# USP9X – Ubiquitin carboxyl-terminal hydrolase 9X, Homo sapiens (entries 1 to 228 of 914)

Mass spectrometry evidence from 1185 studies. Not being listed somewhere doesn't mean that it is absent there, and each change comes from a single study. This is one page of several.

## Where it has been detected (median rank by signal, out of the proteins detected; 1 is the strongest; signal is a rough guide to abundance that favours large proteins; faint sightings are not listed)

* oocytes: rank 48 of 1900 (1 study)
* MCF7 and T47D cells: rank 120 of 7400 (1 study)
* A549-hACE2 cells: rank 120 of 6700 (1 study)
* GSC456 glioblastoma stem cells: rank 120 of 7000 (1 study)
* A549-hACE2 cells (Homo sapiens with Severe acute respiratory syndrome coronavirus 2): rank 120 of 6700 (1 study)
* LM2 cells: rank 130 of 7400 (1 study)
* cervical squamous cell carcinoma cells: rank 130 of 6300 (1 study)
* cultured breast cell line: rank 150 of 6900 (1 study)
* iPS cells: rank 120 of 3400 (5 studies, 39 to 1900)
* HCCLM3 cells: rank 160 of 5800 (1 study)
* A549 cells (Homo sapiens with Simian adenovirus Y25 with Severe acute respiratory syndrome coronavirus 2): rank 180 of 6400 (1 study)
* renal proximal tubular epithelial cells (Homo sapiens with BK polyomavirus): rank 210 of 7500 (1 study)
* renal proximal tubular epithelial cells: rank 210 of 7500 (1 study)
* urothelial cells: rank 220 of 7500 (1 study)
* urothelial cells (Homo sapiens with BK polyomavirus): rank 220 of 7500 (1 study)
* MRC-5 cells (Homo sapiens with Simian adenovirus Y25 with Severe acute respiratory syndrome coronavirus 2): rank 200 of 5900 (1 study)
* ovarian clear cell carcinoma cells: rank 210 of 6100 (1 study)
* MRC-5 cells: rank 210 of 5900 (1 study)
* OCI-Ly1 cells: rank 250 of 7900 (1 study)
* stem cell-derived cerebral organoids: rank 220 of 5600 (1 study)
* CD4+ CAR-T cells: rank 210 of 5100 (1 study)
* pleura: rank 220 of 5500 (1 study)
* HFFF-TERT fibroblasts (Homo sapiens with Human betaherpesvirus 5): rank 260 of 7000 (2 studies, 210 to 310)
* kidney tubular epithelial cells: rank 310 of 9200 (1 study)
* K029A cells: rank 280 of 6600 (1 study)
* SNU-423 cells: rank 280 of 6600 (1 study)
* fibroblasts (Homo sapiens with Murine respirovirus): rank 300 of 7300 (1 study)
* iPSC-derived retinal pigment epithelium: rank 310 of 7600 (1 study)
* THP-1 macrophages (Homo sapiens with Vaccinia virus): rank 300 of 7200 (1 study)
* KBM-7 cells: rank 310 of 7500 (1 study)
* synovial membrane: rank 310 of 7000 (1 study)
* HFFF-TERT fibroblasts (Homo sapiens with human cytomegalovirus): rank 280 of 5800 (1 study)
* testis: rank 280 of 5700 (1 study)
* TEX cells: rank 320 of 6800 (1 study)
* iPSC-derived astrocytes (Homo sapiens with JC polyomavirus): rank 350 of 7600 (1 study)
* SaOS-2 cells: rank 350 of 7000 (1 study)
* foreskin fibroblasts: rank 360 of 7200 (1 study)
* GAMG cells: rank 370 of 7000 (2 studies, 280 to 460)
* cortical organoids: rank 330 of 4900 (4 studies, 130 to 1600)
* NALM-6 cells: rank 440 of 8100 (1 study)
* endothelial cells: rank 320 of 4300 (1 study)
* HFFF-TERT fibroblasts: rank 420 of 6900 (2 studies, 240 to 600)
* MDA-MB-231-LM2 cells: rank 380 of 5600 (1 study)
* iPSC-derived endothelial cells: rank 420 of 6700 (1 study)
* hippocampal graft (Homo sapiens with Mus musculus): rank 450 of 7600 (1 study)
* HFFF-TERT fibroblasts (Homo sapiens with Vaccinia virus): rank 440 of 6900 (2 studies, 260 to 620)
* reticulocytes: rank 180 of 1200 (1 study)
* GP2d cells: rank 460 of 6700 (1 study)
* MEL202 R625G-DEG cells: rank 500 of 7900 (1 study)
* embryoid bodies: rank 480 of 7200 (1 study)
* bone marrow reticulocytes: rank 250 of 1700 (1 study)
* blood: rank 280 of 2000 (2 studies, 180 to 370)
* A-498 cells: rank 540 of 7400 (1 study)
* D283 Med cells: rank 620 of 9600 (1 study)
* NCI-H929 cells: rank 580 of 8500 (1 study)
* fibroblasts (Homo sapiens with human cytomegalovirus): rank 520 of 6600 (1 study)
* prefrontal cortex: rank 590 of 8500 (1 study)
* Ewing sarcoma xenograft tumors (Homo sapiens with Mus musculus): rank 480 of 5600 (1 study)
* kidney tubulointerstitium: rank 530 of 6800 (1 study)
* liver sinusoidal endothelial cells: rank 550 of 6800 (1 study)
* COR-L24 cells: rank 610 of 8500 (1 study)
* glioblastoma stem cells: rank 390 of 3400 (1 study)
* hepatic stellate cells: rank 560 of 6400 (1 study)
* HFFF2 cells (Homo sapiens with Human betaherpesvirus 5): rank 570 of 6800 (1 study)
* SUM159PT cells: rank 520 of 5600 (5 studies, 220 to 1700)
* A549 cells (Homo sapiens with Human adenovirus C serotype 5): rank 530 of 5600 (1 study)
* U1 cells (Homo sapiens with Human immunodeficiency virus 1): rank 580 of 6400 (1 study)
* Panc 10.05 cells: rank 540 of 5500 (1 study)
* premotor cortex: rank 450 of 3700 (1 study)
* JJN-3 cells: rank 680 of 8400 (1 study)
* Hep3B2.1-7 cells: rank 600 of 6600 (1 study)
* RC-K8 cells: rank 660 of 7800 (1 study)
* blood platelets: rank 460 of 3700 (2 studies, 320 to 600)
* organotypic epidermis: rank 630 of 6700 (1 study)
* HPAC cells: rank 600 of 6100 (1 study)
* SW480 and SW620 cells: rank 470 of 3700 (1 study)
* HaCaT cells (Homo sapiens with Human alphaherpesvirus 1): rank 600 of 5800 (1 study)
* CA1 region of hippocampus: rank 580 of 5300 (1 study)
* naive pluripotent stem cells: rank 530 of 4300 (1 study)
* valve interstitial cells: rank 710 of 7600 (1 study)
* retinal pigment epithelium: rank 690 of 7100 (1 study)
* BT-549 cells: rank 640 of 5900 (4 studies, 320 to 680)
* MFM223 and MDA-MB-231 cells: rank 700 of 6900 (1 study)
* UPMM2 cells: rank 460 of 3000 (1 study)
* 293T cells (Homo sapiens with Severe acute respiratory syndrome coronavirus 2): rank 740 of 7600 (1 study)
* perirhinal cortex: rank 600 of 4900 (1 study)
* iPSC-derived myoblasts: rank 640 of 5700 (1 study)
* A549 cells (Homo sapiens with Influenza B virus): rank 620 of 5300 (1 study)
* white matter: rank 520 of 3600 (3 studies, 390 to 1800)
* red blood cells: rank 240 of 800 (4 studies, 240 to 430)
* lentoid bodies: rank 810 of 8700 (1 study)
* NCI-H660 cells: rank 850 of 9500 (1 study)
* Merkel cell carcinoma xenograft tumor (Homo sapiens with Mus musculus): rank 910 of 11000 (1 study)
* CHME3 cells: rank 540 of 3800 (1 study)
* induced pluripotent stem cells: rank 740 of 7000 (20 studies, middle half 380 to 1300)
* A549 cells (Homo sapiens with Influenza A virus): rank 740 of 7100 (4 studies, 590 to 1300)
* germinal vesicle oocytes: rank 690 of 6000 (1 study)
* SNU-C5 cells (Homo sapiens with Escherichia coli): rank 850 of 9100 (1 study)
* 2-cell embryo: rank 700 of 6100 (1 study)
* alveolar type 2 epithelial cells: rank 460 of 2600 (1 study)
* TIG-3 cells: rank 730 of 6700 (1 study)
* liver spheroids: rank 690 of 5900 (1 study)
* HFFF2 cells: rank 740 of 6700 (1 study)
* cultured cancer cells: rank 820 of 8300 (1 study)
* pancreatic neuroendocrine neoplasm: rank 760 of 7000 (1 study)
* H9 embryonic stem cells: rank 610 of 4600 (1 study)
* UPMD2 cells: rank 510 of 3200 (1 study)
* intestinal epithelial cell monolayers: rank 680 of 5500 (1 study)
* entorhinal cortex: rank 640 of 4800 (1 study)
* SNU-C5 cells: rank 830 of 8000 (1 study)
* urothelial tumor cells: rank 570 of 3700 (1 study)
* SCC13 cells: rank 620 of 4400 (1 study)
* SET-2 cells: rank 740 of 5900 (1 study)
* fibroblasts (Homo sapiens with Human betaherpesvirus 5): rank 810 of 6900 (1 study)
* ChiPS4 cells: rank 610 of 3900 (1 study)
* iPSC-derived neural cells: rank 900 of 8300 (1 study)
* synovial fibroblasts: rank 770 of 6000 (1 study)
* LM3 cells: rank 720 of 5300 (1 study)
* HAP1 cells: rank 840 of 7100 (10 studies, middle half 400 to 1100)
* OV81.2 cells: rank 860 of 7200 (1 study)
* SiHa cells (Homo sapiens with Human papillomavirus type 16): rank 640 of 3900 (1 study)
* 293T cells: rank 750 of 5400 (2 studies, 740 to 760)
* meibomian gland carcinoma cells: rank 630 of 3800 (1 study)
* ABC-1 cells: rank 600 of 3300 (1 study)
* PSN1 cells: rank 980 of 8900 (1 study)
* urothelial tumoroids: rank 640 of 3800 (1 study)
* LS1034 cells: rank 930 of 7900 (1 study)
* hTERT RPE-1 cells: rank 920 of 7800 (2 studies, 190 to 1700)
* SK-MEL-28 cells: rank 1100 of 11000 (1 study)
* embryonic stem cells: rank 890 of 7100 (6 studies, 170 to 2300)
* TT cells: rank 950 of 8100 (1 study)
* UPMM3 cells: rank 600 of 3200 (1 study)
* iPSC-derived cardiomyocyte differentiation culture: rank 700 of 4400 (1 study)
* dermal microvascular endothelial cells: rank 860 of 6700 (2 studies, 160 to 1600)
* pluripotent stem cell-derived neurons: rank 680 of 4100 (1 study)
* CD4+CCR6+ T cells: rank 760 of 5000 (1 study)
* iPSC-derived cardiac cells: rank 900 of 6800 (1 study)
* A673 cells: rank 840 of 5900 (2 studies, 680 to 1000)
* ARPE-19 cells: rank 900 of 6600 (2 studies, 360 to 1400)
* iPSC-derived neuronal cells: rank 970 of 7600 (1 study)
* mesangial cells: rank 920 of 6800 (1 study)
* colon cancer cells: rank 880 of 6100 (1 study)
* differentiated neural progenitor cells: rank 870 of 5900 (1 study)
* MDA-MB-468 cells: rank 850 of 5600 (5 studies, 230 to 1200)
* A549 cells: rank 890 of 6200 (29 studies, middle half 550 to 1300)
* mesenchymal stem cells: rank 900 of 6300 (3 studies, 400 to 1000)
* osteoblasts: rank 960 of 7100 (1 study)
* JeKo-1 cells: rank 850 of 5500 (1 study)
* HEK293 Flp-In cells: rank 1000 of 8400 (1 study)
* memory T cells: rank 850 of 5500 (1 study)
* LS180 cells: rank 1200 of 11000 (1 study)
* cancer-associated fibroblasts: rank 940 of 6700 (2 studies, 380 to 1500)
* Tig120 fibroblasts: rank 670 of 3500 (1 study)
* hepatic progenitor cells: rank 670 of 3400 (1 study)
* NT2-D1 cells: rank 800 of 4800 (1 study)
* placenta barrier model: rank 980 of 7000 (1 study)
* enteroids: rank 940 of 6300 (1 study)
* midbrain organoids: rank 780 of 4400 (2 studies, 670 to 890)
* cerebral thrombus: rank 270 of 530 (1 study)
* PNT1A cells: rank 870 of 5300 (1 study)
* U251 cells: rank 880 of 5400 (3 studies, 400 to 1200)
* Expi293F cells: rank 700 of 3400 (1 study)
* cancer cell lines: rank 1000 of 6900 (2 studies, 550 to 1400)
* BJ-5ta cells: rank 960 of 6400 (1 study)
* A549-ACE2 cells: rank 910 of 5700 (3 studies, 300 to 1400)
* tumor: rank 950 of 6200 (1 study)
* Ewing sarcoma cells: rank 1000 of 7300 (1 study)
* KM12L4a cells: rank 910 of 5600 (1 study)
* Hs 578T cells: rank 910 of 5600 (2 studies, 810 to 1000)
* dental pulp stem cells: rank 810 of 4400 (1 study)
* H292 cells: rank 500 of 1700 (1 study)
* SD-1 cells: rank 930 of 5700 (1 study)
* ovarian tumor: rank 1100 of 7300 (3 studies, 1000 to 2300)
* PC-3 cells: rank 900 of 5200 (9 studies, middle half 590 to 1100)
* pancreatic β-like cell spheroids: rank 610 of 2400 (1 study)
* peripheral blood AML blasts: rank 940 of 5500 (1 study)
* bronchial epithelial cells: rank 930 of 5500 (1 study)
* A549-ACE2 cells (Homo sapiens with Severe acute respiratory syndrome coronavirus 2): rank 950 of 5700 (3 studies, 300 to 1400)
* 1BR3-hTERT cells: rank 1100 of 7400 (1 study)
* macrophages: rank 760 of 3600 (2 studies, 550 to 970)
* KGN cells: rank 810 of 4100 (3 studies, 480 to 1100)
* lymphoblastoid cells: rank 770 of 3600 (2 studies, 220 to 1300)
* articular chondrocytes: rank 1100 of 7200 (1 study)
* LX-2 cells: rank 1100 of 7300 (2 studies, 790 to 1400)
* naive T cells: rank 940 of 5400 (1 study)
* HEK293 cells: rank 980 of 5700 (44 studies, middle half 610 to 1200)
* BT-474 cells: rank 990 of 5800 (4 studies, 310 to 2300)
* bone marrow stromal stem cells: rank 790 of 3700 (1 study)
* glioma stem cells: rank 1100 of 7000 (3 studies, 1000 to 2600)
* SKOV3-IP1 cells: rank 1000 of 6300 (1 study)
* platelets: rank 780 of 3500 (5 studies, 530 to 2100)
* intestinal organoid monolayers (Homo sapiens with microbial community): rank 1000 of 6300 (1 study)
* NB1 cells: rank 1200 of 8300 (2 studies, 190 to 2200)
* Huh7 cells (Homo sapiens with Severe acute respiratory syndrome coronavirus 2): rank 1200 of 7600 (1 study)
* HaCaT cells: rank 1000 of 5800 (5 studies, 550 to 2700)
* peripheral blood mononuclear cells: rank 1000 of 5900 (5 studies, 310 to 2600)
* tumor pericytes: rank 1000 of 5600 (1 study)
* dermal lymphatic endothelial cells: rank 920 of 4600 (1 study)
* 1321N1 cells: rank 1400 of 11000 (1 study)
* pancreatic stellate cells: rank 880 of 4200 (1 study)
* nasal mucosa: rank 860 of 4000 (1 study)
* bronchial epithelial cells (Homo sapiens with Severe acute respiratory syndrome coronavirus 2): rank 990 of 5400 (1 study)
* Flp-In 293 cells: rank 1200 of 7700 (1 study)
* RKO cells: rank 1000 of 5600 (8 studies, middle half 760 to 1400)
* medulloblastoma: rank 1200 of 7700 (2 studies, 1100 to 1200)
* pancreatic tumor: rank 1200 of 7600 (3 studies, 640 to 2700)
* NBL-S cells: rank 860 of 3900 (1 study)
* iPSC-derived microglia: rank 1100 of 6500 (3 studies, 280 to 1100)
* bronchoalveolar lavage fluid: rank 720 of 2800 (2 studies, 530 to 910)
* CHLA-266 cells: rank 720 of 2700 (1 study)
* bronchial epithelial cells (Homo sapiens with Severe acute respiratory syndrome-related coronavirus): rank 1000 of 5400 (1 study)
* NCI-H1975 cells: rank 1000 of 5500 (2 studies, 940 to 1100)
* metastatic pancreatic ductal adenocarcinoma tumor: rank 1200 of 7000 (1 study)
* WM239A cells: rank 1200 of 7200 (1 study)
* B cells: rank 970 of 4900 (2 studies, 150 to 1800)
* medulloblastoma tumor: rank 1300 of 8300 (1 study)
* KM12SM cells: rank 1100 of 6700 (1 study)
* T-REx-293 cells: rank 1200 of 7100 (2 studies, 700 to 1700)
* SK-HEP-1 cells: rank 860 of 3600 (1 study)
* coronary artery smooth muscle cells: rank 850 of 3600 (2 studies, 720 to 980)
* astrocytes (Homo sapiens with Severe acute respiratory syndrome coronavirus 2): rank 1100 of 5600 (1 study)
* SW1990 cells: rank 1200 of 7000 (1 study)
* melanoma: rank 1200 of 7300 (3 studies, 420 to 2800)
* glioblastoma cells: rank 1200 of 6800 (4 studies, 770 to 2400)
* ovarian carcinoma: rank 970 of 4400 (1 study)
* Calu-3 cells (Homo sapiens with Severe acute respiratory syndrome coronavirus 2): rank 1300 of 7400 (4 studies, 230 to 1600)
* hepatocyte-like cells: rank 840 of 3300 (1 study)
* MCF-7 cells: rank 1100 of 5600 (24 studies, middle half 740 to 2100)